Proteome changes in human HT-1080 fibrosarcoma cells treated with copper-loaded elesclomol (1 to 513 of 1027)

Elesclomol is a copper ionophore that carries copper into cells, mainly into mitochondria. Excess copper there can cause lipoylated TCA-cycle enzymes to aggregate and can kill cells, a process called cuproptosis. HT-1080 fibrosarcoma cells were exposed to elesclomol loaded with copper chloride for 24 h and compared with cells given the DMSO vehicle alone. In the study this cell death did not depend on FDX1, the usual regulator of cuproptosis, and was calpain-dependent and paraptosis-like, with proteotoxic stress.

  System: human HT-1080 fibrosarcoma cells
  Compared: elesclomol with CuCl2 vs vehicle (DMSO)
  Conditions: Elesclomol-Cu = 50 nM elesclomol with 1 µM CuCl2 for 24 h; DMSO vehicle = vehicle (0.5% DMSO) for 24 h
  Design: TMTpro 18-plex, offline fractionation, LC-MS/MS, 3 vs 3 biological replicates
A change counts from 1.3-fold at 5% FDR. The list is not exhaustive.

Of 8851 proteins tested, 680 were higher and 347 lower in “Elesclomol-Cu” than in “DMSO vehicle”.

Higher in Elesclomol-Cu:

| symbol | accession | factor |
| --- | --- | --- |
| ZFAND2A | A8MYA3 | 67× |
| HSPA6 | P17066 | 55× |
| HSPA1B | A0A0G2JIW1 | 46× |
| CRYAB | P02511 | 13× |
| CSRNP1 | Q96S65 | 13× |
| RASD1 | Q9Y272 | 13× |
| RFPL4A | A6NLU0 | 12× |
| MYLIP | Q8WY64 | 11× |
| TSPYL2 | Q9H2G4 | 10× |
| HBP1 | O60381 | 9.7× |
| RRAD | P55042 | 9.1× |
| IER2 | Q9BTL4 | 8.6× |
| PMAIP1 | Q13794 | 8.3× |
| KLHL21 | Q9UJP4 | 7.9× |
| ZFP36 | M0QY76 | 7.6× |
| GADD45A | P24522 | 7.2× |
| CLU | P10909 | 6.8× |
| C11orf96 | Q7Z7L8 | 6.2× |
| FOSB | P53539 | 6× |
| PPP1R15A | A0A994J786 | 6× |
| DNAJB1 | P25685 | 6× |
| IL11 | P20809 | 5.9× |
| GEM | P55040 | 5.7× |
| CDKN1C | A0A0G2JPX0 | 5.6× |
| ATF3 | P18847 | 5.5× |
| HMOX1 | P09601 | 5.4× |
| PLK2 | Q9NYY3 | 5.3× |
| RIT1 | Q92963 | 5.2× |
| UBL3 | O95164 | 5.1× |
| COQ10B | Q9H8M1 | 5× |
| OSER1 | Q9NX31 | 4.9× |
| SNAI1 | O95863 | 4.9× |
| PLEKHB2 | B7WPA5 | 4.8× |
| IER5 | Q5VY09 | 4.8× |
| EID1 | Q9Y6B2 | 4.8× |
| LRRC58 | Q96CX6 | 4.7× |
| DEDD2 | Q8WXF8 | 4.6× |
| MIDN | A0A804HKJ8 | 4.6× |
| SKIL | P12757 | 4.5× |
| GADD45B | O75293 | 4.3× |
| TUFT1 | Q9NNX1 | 4.1× |
| ZNF473 | Q8WTR7 | 4× |
| ZFAND5 | O76080 | 4× |
| ANKRD1 | Q15327 | 4× |
| OSGIN1 | Q9UJX0 | 3.9× |
| MLF1 | A0A0S2Z4A4 | 3.9× |
| INHBA | P08476 | 3.9× |
| SCML1 | Q9UN30 | 3.9× |
| HSPH1 | Q92598 | 3.7× |
| BRF2 | Q9HAW0 | 3.6× |
| SPTA1 | P02549 | 3.5× |
| SESN2 | P58004 | 3.5× |
| PMEPA1 | Q969W9 | 3.5× |
| SMURF1 | Q9HCE7 | 3.3× |
| KLHL18 | O94889 | 3.3× |
| ABHD4 | Q8TB40 | 3.3× |
| CCND1 | P24385 | 3.3× |
| MAGEA12 | P43365 | 3.2× |
| TNFSF9 | P41273 | 3.2× |
| MAGEA3 | P43357 | 3.1× |
| DYRK3 | O43781 | 3.1× |
| NICOL1 | Q5BLP8 | 3.1× |
| DNAJB4 | Q9UDY4 | 3.1× |
| HSPB8 | Q9UJY1 | 3.1× |
| NRIP3 | Q9NQ35 | 3× |
| DENND1A | A0A0A0MS48 | 3× |
| MAP1LC3B2 | A6NCE7 | 3× |
| USPL1 | Q5W0Q7 | 3× |
| AZIN1 | A0A804HKI3 | 3× |
| NFE2L1 | Q14494 | 3× |
| MAGEA6 | P43360 | 2.9× |
| YPEL5 | P62699 | 2.9× |
| ODC1 | P11926 | 2.9× |
| CCN2 | P29279 | 2.9× |
| SRPX2 | O60687 | 2.9× |
| DNAJB9 | Q9UBS3 | 2.9× |
| EIF1AD | Q8N9N8 | 2.8× |
| MT1X | P80297 | 2.8× |
| MARCHF7 | Q9H992 | 2.8× |
| AMOTL2 | Q9Y2J4 | 2.8× |
| ALAS1 | P13196 | 2.8× |
| DDIT4 | Q9NX09 | 2.8× |
| SRXN1 | Q9BYN0 | 2.7× |
| PEG10 | Q86TG7 | 2.7× |
| GPR158 | Q5T848 | 2.7× |
| FAM53C | Q9NYF3 | 2.7× |
| PFKFB3 | A0A1W2PR17 | 2.7× |
| BCL6 | P41182 | 2.7× |
| TCP11L2 | Q8N4U5 | 2.7× |
| GCNT3 | O95395 | 2.7× |
| ZNF226 | Q9NYT6 | 2.6× |
| KDM6B | O15054 | 2.6× |
| RELT | Q969Z4 | 2.6× |
| MAGEA9 | P43362 | 2.5× |
| BAG3 | O95817 | 2.5× |
| CDK14 | O94921 | 2.5× |
| CHORDC1 | Q9UHD1 | 2.5× |
| CCND3 | P30281 | 2.5× |
| PDE4DIP | A0A8Q3WM32 | 2.5× |
| DNAJA1 | P31689 | 2.5× |
| ZNF697 | Q5TEC3 | 2.5× |
| TAF7 | Q15545 | 2.5× |
| KLHL24 | Q6TFL4 | 2.5× |
| RPS27A | P62979 | 2.5× |
| RND3 | P61587 | 2.5× |
| JUNB | P17275 | 2.5× |
| NCOA4 | Q13772 | 2.4× |
| ZRANB1 | Q9UGI0 | 2.4× |
| KCTD10 | Q9H3F6 | 2.4× |
| NR4A2 | P43354 | 2.4× |
| FSTL3 | O95633 | 2.4× |
| SORBS1 | Q9BX66 | 2.4× |
| CHKA | P35790 | 2.4× |
| SPRTN | Q9H040 | 2.4× |
| HAPSTR1 | Q14CZ0 | 2.4× |
| SCNM1 | Q9BWG6 | 2.4× |
| HSPA1L | P34931 | 2.4× |
| UBA52 | M0R2S1 | 2.4× |
| ZNF267 | Q14586 | 2.3× |
| PNMA1 | Q8ND90 | 2.3× |
| CCN1 | O00622 | 2.3× |
| HSP90AA1 | P07900 | 2.3× |
| UBE2S | Q16763 | 2.3× |
| ZNF394 | Q53GI3 | 2.3× |
| DNAJA4 | Q8WW22 | 2.3× |
| PRR9 | Q5T870 | 2.2× |
| TAF13 | Q15543 | 2.2× |
| STK40 | Q8N2I9 | 2.2× |
| ZBTB43 | O43298 | 2.2× |
| FBLN1 | P23142 | 2.2× |
| TP53 | P04637 | 2.2× |
| PLAAT3 | P53816 | 2.2× |
| MDM2 | E7EPE2 | 2.2× |
| GATA2 | A0A8Q3WLD0 | 2.2× |
| SPTY2D1 | Q68D10 | 2.2× |
| SQSTM1 | Q13501 | 2.2× |
| ZNF284 | Q2VY69 | 2.2× |
| FTL | P02792 | 2.2× |
| ZSCAN32 | I3L4W6 | 2.2× |
| CGB3 | P0DN86 | 2.2× |
| IPPK | Q9H8X2 | 2.1× |
| SPOCK1 | Q08629 | 2.1× |
| PASD1 | Q8IV76 | 2.1× |
| CCDC32 | Q9BV29 | 2.1× |
| GTF2B | Q00403 | 2.1× |
| CDKN1A | P38936 | 2.1× |
| MAFG | O15525 | 2.1× |
| MYO18B | Q8IUG5 | 2.1× |
| SMOX | Q9NWM0 | 2.1× |
| KDM7A | Q6ZMT4 | 2.1× |
| CDC6 | Q99741 | 2.1× |
| KLHL15 | A0A8I5QJW5 | 2.1× |
| MRFAP1 | Q9Y605 | 2.1× |
| MCL1 | Q07820 | 2.1× |
| RNF11 | Q9Y3C5 | 2.1× |
| BROX | Q5VW32 | 2.1× |
| SUSD6 | Q92537 | 2.1× |
| TAX1BP1 | B8ZZD4 | 2× |
| TIPARP | Q7Z3E1 | 2× |
| KBTBD8 | Q8NFY9 | 2× |
| PLEKHO1 | Q53GL0 | 2× |
| HMGCS1 | Q01581 | 2× |
| K7ENM7 | K7ENM7 | 2× |
| PAIP2 | Q9BPZ3 | 2× |
| VASN | Q6EMK4 | 2× |
| IFFO2 | Q5TF58 | 2× |
| SNIP1 | Q8TAD8 | 2× |
| BTG1 | P62324 | 2× |
| NCF2 | P19878 | 2× |
| HIF1A | A8MYV6 | 2× |
| SOCS5 | O75159 | 2× |
| FMN1 | Q68DA7 | 2× |
| IL7R | P16871 | 2× |
| CHMP1B | Q7LBR1 | 2× |
| ASS1 | P00966 | 2× |
| MMP1 | P03956 | 2× |
| VDR | A0A5K1VW50 | 2× |
| ETNK1 | A0A5K1VW28 | 2× |
| HCLS1 | P14317 | 2× |
| SEC14L1 | Q92503 | 2× |
| GGNBP2 | Q9H3C7 | 2× |
| MAP2 | A0A669KB77 | 2× |
| ZFP36L1 | Q07352 | 2× |
| SHANK1 | H9KV90 | 2× |
| MMADHC | F8WEC0 | 2× |
| ABHD2 | P08910 | 1.9× |
| AKR1C1 | Q04828 | 1.9× |
| SFN | P31947 | 1.9× |
| PJA2 | O43164 | 1.9× |
| MAFK | O60675 | 1.9× |
| STEEP1 | Q9H5V9 | 1.9× |
| DNAJC18 | Q9H819 | 1.9× |
| APOL1 | B1AH94 | 1.9× |
| NBPF9 | P0DPF3 | 1.9× |
| MAFF | Q9ULX9 | 1.9× |
| MAGED1 | Q9Y5V3 | 1.9× |
| ANKRD12 | Q6UB98 | 1.9× |
| DNAJB6 | A0A0J9YX62 | 1.9× |
| AJUBA | Q96IF1 | 1.9× |
| TRIB3 | J3KR25 | 1.9× |
| ID3 | Q02535 | 1.9× |
| CA8 | P35219 | 1.9× |
| ATAD2B | Q9ULI0 | 1.9× |
| GPATCH2L | Q9NWQ4 | 1.9× |
| ARL5B | Q96KC2 | 1.9× |
| CLK1 | P49759 | 1.9× |
| GNG4 | P50150 | 1.9× |
| NABP1 | Q96AH0 | 1.9× |
| EAF1 | Q96JC9 | 1.9× |
| ANKRD10 | Q9NXR5 | 1.9× |
| TNFRSF10B | O14763 | 1.9× |
| LY6K | Q17RY6 | 1.9× |
| CTU1 | Q7Z7A3 | 1.9× |
| SLU7 | O95391 | 1.9× |
| TCEAL8 | Q8IYN2 | 1.8× |
| SLC30A1 | Q9Y6M5 | 1.8× |
| SDE2 | Q6IQ49 | 1.8× |
| IFNGR1 | P15260 | 1.8× |
| HIPK3 | Q9H422 | 1.8× |
| MLLT11 | Q13015 | 1.8× |
| ARRDC3 | Q96B67 | 1.8× |
| GCLM | P48507 | 1.8× |
| MORF4L2 | Q15014 | 1.8× |
| KATNBL1 | Q9H079 | 1.8× |
| TSPYL1 | Q9H0U9 | 1.8× |
| CFAP45 | Q9UL16 | 1.8× |
| DNAH14 | A0A804HLD3 | 1.8× |
| SEMA4C | Q9C0C4 | 1.8× |
| UFD1 | Q92890 | 1.8× |
| HSPA2 | P54652 | 1.8× |
| MLF2 | Q15773 | 1.8× |
| TGFB1 | A0A499FJK2 | 1.8× |
| SIK1B | A0A0B4J2F2 | 1.8× |
| BMPR2 | Q13873 | 1.8× |
| FLYWCH2 | Q96CP2 | 1.8× |
| ZC3H12A | Q5D1E8 | 1.8× |
| RGS4 | P49798 | 1.8× |
| CPEB2 | A0A5K1VW71 | 1.8× |
| TTMP | Q5BVD1 | 1.8× |
| TRIM62 | Q9BVG3 | 1.8× |
| C1S | P09871 | 1.8× |
| GLA | P06280 | 1.8× |
| SNAP23 | O00161 | 1.8× |
| ATG101 | Q9BSB4 | 1.8× |
| GUCD1 | Q96NT3 | 1.8× |
| ALG11 | Q2TAA5 | 1.8× |
| TNKS | O95271 | 1.8× |
| HSPA5 | P11021 | 1.8× |
| ZNF444 | Q8N0Y2 | 1.8× |
| ENC1 | O14682 | 1.8× |
| NOCT | Q9UK39 | 1.8× |
| PTOV1 | Q86YD1 | 1.7× |
| CPEB4 | Q17RY0 | 1.7× |
| CDC34 | P49427 | 1.7× |
| CCNI | Q14094 | 1.7× |
| UBE2B | P63146 | 1.7× |
| EIF2AK1 | Q9BQI3 | 1.7× |

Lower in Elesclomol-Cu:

| gene | protein id | factor |
| --- | --- | --- |
| MSRB2 | Q9Y3D2 | 4.6× |
| AARS2 | Q5JTZ9 | 3× |
| PTCD2 | Q8WV60 | 2.9× |
| GFM1 | Q96RP9 | 2.8× |
| PRORP | O15091 | 2.5× |
| RPUSD3 | Q6P087 | 2.4× |
| CMC1 | Q7Z7K0 | 2.3× |
| COQ8B | Q96D53 | 2.2× |
| ACO2 | Q99798 | 2.2× |
| CHCHD5 | Q9BSY4 | 2.2× |
| FASTKD3 | Q14CZ7 | 2.2× |
| MTPAP | Q9NVV4 | 2.1× |
| COA5 | Q86WW8 | 2.1× |
| PLAT | A0A7I2YQ93 | 2.1× |
| MRM1 | Q6IN84 | 2.1× |
| ALDH2 | P05091 | 2.1× |
| ALDH1B1 | P30837 | 2.1× |
| CAMK2N1 | Q7Z7J9 | 2× |
| EARS2 | Q5JPH6 | 2× |
| COA4 | Q9NYJ1 | 2× |
| DDX28 | Q9NUL7 | 2× |
| FECH | P22830 | 2× |
| NDUFS4 | O43181 | 1.9× |
| SARS2 | M0QWZ7 | 1.9× |
| PCK2 | Q16822 | 1.9× |
| MTG1 | Q9BT17 | 1.9× |
| SEMA4B | Q9NPR2 | 1.9× |
| CELSR2 | Q9HCU4 | 1.9× |
| CDK5RAP1 | Q96SZ6 | 1.8× |
| THNSL1 | Q8IYQ7 | 1.8× |
| NDUFS8 | O00217 | 1.8× |
| NTHL1 | P78549 | 1.8× |
| HECA | Q9UBI9 | 1.8× |
| C3orf33 | F8WCI5 | 1.8× |
| RSAD1 | Q9HA92 | 1.8× |
| NSUN4 | Q96CB9 | 1.8× |
| SDHB | P21912 | 1.8× |
| NDUFA12 | Q9UI09 | 1.8× |
| VLDLR | P98155 | 1.8× |
| IL1B | P01584 | 1.8× |
| POLD3 | Q15054 | 1.7× |
| NDUFS7 | O75251 | 1.7× |
| ALDH1L2 | A0A494C1M4 | 1.7× |
| AFG1L | Q8WV93 | 1.7× |
| ZNF595 | A0A075B7G4 | 1.7× |
| TMBIM6 | P55061 | 1.7× |
| MOCS1 | Q9NZB8 | 1.7× |
| MACROD1 | A0A6Q8PH91 | 1.7× |
| SLC6A9 | P48067 | 1.7× |
| GCAT | O75600 | 1.7× |
| SDC1 | P18827 | 1.7× |
| ANTKMT | Q9BQD7 | 1.7× |
| CLPX | O76031 | 1.7× |
| NDUFA2 | O43678 | 1.7× |
| MRPS28 | Q9Y2Q9 | 1.7× |
| GLG1 | Q92896 | 1.7× |
| ACAD8 | Q9UKU7 | 1.7× |
| PPTC7 | Q8NI37 | 1.6× |
| GCSH | P23434 | 1.6× |
| SLC25A40 | Q8TBP6 | 1.6× |
| NUDT6 | P53370 | 1.6× |
| MRPS15 | P82914 | 1.6× |
| NME6 | A0A0C4DG91 | 1.6× |
| ACAD10 | Q6JQN1 | 1.6× |
| NDUFA6 | A0A2Y9D025 | 1.6× |
| NDUFV1 | P49821 | 1.6× |
| HOXB9 | P17482 | 1.6× |
| NDUFA7 | O95182 | 1.6× |
| GPT2 | Q8TD30 | 1.6× |
| IVNS1ABP | Q9Y6Y0 | 1.6× |
| SEMA7A | O75326 | 1.6× |
| FDX1 | P10109 | 1.6× |
| NDUFS3 | O75489 | 1.6× |
| TACO1 | Q9BSH4 | 1.6× |
| NDUFS1 | P28331 | 1.6× |
| SEMA4D | Q92854 | 1.6× |
| FAM136A | E7EQY1 | 1.6× |
| FASTKD1 | Q53R41 | 1.6× |
| KLF2 | Q9Y5W3 | 1.6× |
| MRPL57 | Q9BQC6 | 1.6× |
| HDHD5 | Q9BXW7 | 1.6× |
| MRPS18A | Q9NVS2 | 1.6× |
| PNMA2 | Q9UL42 | 1.6× |
| MRPS2 | Q9Y399 | 1.5× |
| NEO1 | Q92859 | 1.5× |
| SELENOO | Q9BVL4 | 1.5× |
| LIAS | O43766 | 1.5× |
| MRPS22 | P82650 | 1.5× |
| MT-ND2 | P03891 | 1.5× |
| FBXL6 | Q8N531 | 1.5× |
| ALDH6A1 | Q02252 | 1.5× |
| NSD2 | O96028 | 1.5× |
| SELENOH | Q8IZQ5 | 1.5× |
| FLI1 | A0A8V8TM04 | 1.5× |
| GFM2 | Q969S9 | 1.5× |
| TTYH3 | Q9C0H2 | 1.5× |
| TRIAP1 | O43715 | 1.5× |
| GRPEL2 | Q8TAA5 | 1.5× |
| RAVER2 | Q9HCJ3 | 1.5× |
| GLS | O94925 | 1.5× |
| NUDT8 | Q8WV74 | 1.5× |
| MRPS23 | Q9Y3D9 | 1.5× |
| NDUFA8 | P51970 | 1.5× |
| COA3 | Q9Y2R0 | 1.5× |
| DHRS2 | Q13268 | 1.5× |
| TARS2 | Q9BW92 | 1.5× |
| MTO1 | Q9Y2Z2 | 1.5× |
| ITGA6 | P23229 | 1.5× |
| PNPLA4 | P41247 | 1.5× |
| HARS2 | A0A2R8Y5P7 | 1.5× |
| NDUFV2 | E7EPT4 | 1.5× |
| GADD45GIP1 | Q8TAE8 | 1.5× |
| MT-ND5 | P03915 | 1.5× |
| MRPL37 | Q9BZE1 | 1.5× |
| NDUFS6 | O75380 | 1.5× |
| COQ8A | Q8NI60 | 1.5× |
| PDHA1 | Q5JPU2 | 1.5× |
| NDUFS2 | O75306 | 1.5× |
| ARMC6 | Q6NXE6 | 1.5× |
| COX14 | Q96I36 | 1.5× |
| COL4A1 | P02462 | 1.5× |
| MRPS26 | Q9BYN8 | 1.5× |
| NTM | B7Z1Z5 | 1.5× |
| ACADM | Q5T4U5 | 1.5× |
| MT-CO2 | P00403 | 1.5× |
| MYC | P01106 | 1.5× |
| MRPL54 | Q6P161 | 1.5× |
| RNF126 | Q9BV68 | 1.5× |
| SDHC | Q99643 | 1.5× |
| NUDT19 | A8MXV4 | 1.5× |
| PTPMT1 | Q8WUK0 | 1.5× |
| OXLD1 | Q5BKU9 | 1.5× |
| SDHA | P31040 | 1.5× |
| PMPCB | O75439 | 1.5× |
| PET117 | Q6UWS5 | 1.5× |
| USP48 | Q86UV5 | 1.5× |
| COL13A1 | Q5TAT6 | 1.5× |
| SUV39H2 | Q9H5I1 | 1.5× |
| RCC1L | Q96I51 | 1.5× |
| OXCT1 | P55809 | 1.5× |
| NDUFB1 | O75438 | 1.5× |
| COX5B | P10606 | 1.5× |
| NDUFAF1 | Q9Y375 | 1.4× |
| OSCAR | A0A087WV17 | 1.4× |
| TSFM | P43897 | 1.4× |
| ITGA3 | P26006 | 1.4× |
| TFB1M | Q8WVM0 | 1.4× |
| POLI | Q9UNA4 | 1.4× |
| MAK16 | Q9BXY0 | 1.4× |
| TRIM14 | Q14142 | 1.4× |
| F5H5P2 | F5H5P2 | 1.4× |
| MRPS5 | P82675 | 1.4× |
| MRPL20 | Q9BYC9 | 1.4× |
| BMAL2 | Q8WYA1 | 1.4× |
| POLD1 | M0R2B7 | 1.4× |
| MRM2 | Q9UI43 | 1.4× |
| CNTNAP3 | Q9BZ76 | 1.4× |
| LARS2 | Q15031 | 1.4× |
| FASTKD5 | Q7L8L6 | 1.4× |
| MRPL2 | Q5T653 | 1.4× |
| ERAL1 | O75616 | 1.4× |
| AP1AR | Q63HQ0 | 1.4× |
| COA7 | Q96BR5 | 1.4× |
| ECE1 | A0A3B3ISF9 | 1.4× |
| CHCHD1 | Q96BP2 | 1.4× |
| SLC43A1 | O75387 | 1.4× |
| NDUFA3 | O95167 | 1.4× |
| SIGIRR | Q6IA17 | 1.4× |
| CHCHD7 | J3KPV1 | 1.4× |
| STEAP1 | Q9UHE8 | 1.4× |
| MRPS33 | Q9Y291 | 1.4× |
| GATB | O75879 | 1.4× |
| NARS2 | Q96I59 | 1.4× |
| IVD | P26440 | 1.4× |
| COX6B1 | P14854 | 1.4× |
| NDUFA13 | Q9P0J0 | 1.4× |
| RCN2 | Q14257 | 1.4× |
| PDHB | P11177 | 1.4× |
| CDC42EP1 | Q00587 | 1.4× |
| PEAR1 | Q5VY43 | 1.4× |
| MRPL38 | Q96DV4 | 1.4× |
| MRPS34 | C9JJ19 | 1.4× |
| NDUFS5 | O43920 | 1.4× |
| IDH3G | P51553 | 1.4× |
| FANCE | Q9HB96 | 1.4× |
| TRMT2B | Q96GJ1 | 1.4× |
| ELP3 | Q9H9T3 | 1.4× |
| PYCR2 | Q96C36 | 1.4× |
| TGOLN2 | O43493 | 1.4× |
| CBS | P35520 | 1.4× |
| METTL8 | B3KW44 | 1.4× |
| TNFRSF21 | O75509 | 1.4× |
| GOT2 | P00505 | 1.4× |
| TRMT1L | Q7Z2T5 | 1.4× |
| PNKD | Q8N490 | 1.4× |
| DMAC2L | Q99766 | 1.4× |
| MID2 | Q9UJV3 | 1.4× |
| CMC4 | P56277 | 1.4× |
| MRPL45 | A0A087X2D5 | 1.4× |
| ARHGAP29 | Q52LW3 | 1.4× |
| TSPAN3 | O60637 | 1.4× |
| MRPS12 | O15235 | 1.4× |
| ANKRD27 | Q96NW4 | 1.4× |
| TIPIN | Q9BVW5 | 1.4× |
| NDUFAF4 | Q9P032 | 1.4× |
| MILR1 | Q7Z6M3 | 1.4× |
| TMEM141 | Q96I45 | 1.4× |
| DAP3 | P51398 | 1.4× |
| RARS2 | A0A8I5KP51 | 1.4× |
| CLTCL1 | P53675 | 1.4× |
| NDUFA4 | O00483 | 1.4× |
| POMK | Q9H5K3 | 1.4× |
| POGK | Q9P215 | 1.4× |
| MRPS30 | Q9NP92 | 1.4× |
| SLC1A4 | P43007 | 1.4× |
| ZNF740 | Q8NDX6 | 1.4× |
| MRPL24 | Q96A35 | 1.4× |
| CTSF | A0A7I2V411 | 1.4× |
| NPLOC4 | I3L4S2 | 1.4× |
| MRPL16 | Q9NX20 | 1.4× |
| MT-ND1 | P03886 | 1.4× |
| PYURF | Q96I23 | 1.4× |
| RINL | Q6ZS11 | 1.4× |
| IGSF8 | Q969P0 | 1.4× |
| UQCRH | P07919 | 1.4× |
| IARS2 | Q9NSE4 | 1.4× |
| LAYN | Q6UX15 | 1.4× |
| NEGR1 | Q7Z3B1 | 1.4× |
| SPATA20 | Q8TB22 | 1.4× |
| UHRF2 | Q96PU4 | 1.4× |
| PNKP | Q96T60 | 1.4× |
| TXNRD2 | Q9NNW7 | 1.4× |
| MRPL30 | Q8TCC3 | 1.4× |
| UQCRB | P14927 | 1.4× |
| TWIST2 | Q8WVJ9 | 1.4× |
| LRRC14 | Q15048 | 1.4× |
| RNF169 | Q8NCN4 | 1.4× |
| ESM1 | Q9NQ30 | 1.4× |
| MYORG | Q6NSJ0 | 1.4× |
| OXA1L | J3KNA0 | 1.4× |
| MTARC2 | Q969Z3 | 1.4× |
| MCCC2 | Q9HCC0 | 1.4× |
| ZNF22 | P17026 | 1.4× |
| PRNP | P04156 | 1.4× |
| MRPL11 | Q9Y3B7 | 1.4× |
| MUTYH | Q9UIF7 | 1.4× |
| PDP1 | Q9P0J1 | 1.4× |
| CACHD1 | Q5VU97 | 1.4× |
| MRPL9 | Q9BYD2 | 1.4× |
| IDH3A | P50213 | 1.4× |
| MTERF4 | Q7Z6M4 | 1.4× |
| MIS18BP1 | Q6P0N0 | 1.4× |
| PMPCA | Q10713 | 1.4× |
| NDUFB8 | O95169 | 1.4× |
| LDLR | J3KMZ9 | 1.4× |
| MTHFD1L | B7ZM99 | 1.4× |

The strongest increases form a proteotoxic and heat shock response. These include the inducible HSP70s HSPA6 and HSPA1B, the co-chaperone DNAJB1, the small heat shock protein CRYAB, and the proteasome-associated protein ZFAND2A (AIRAP), which is also induced by arsenite. Stress and immediate-early regulators (ATF3, FOSB, IER2, GADD45A, PPP1R15A), HMOX1 and the pro-apoptotic NOXA (PMAIP1) also rise. The decreases are dominated by mitochondrial proteins, particularly those of mitochondrial translation and RNA processing (AARS2, EARS2, GFM1, MTPAP, PRORP), together with the iron-sulfur enzyme aconitase 2.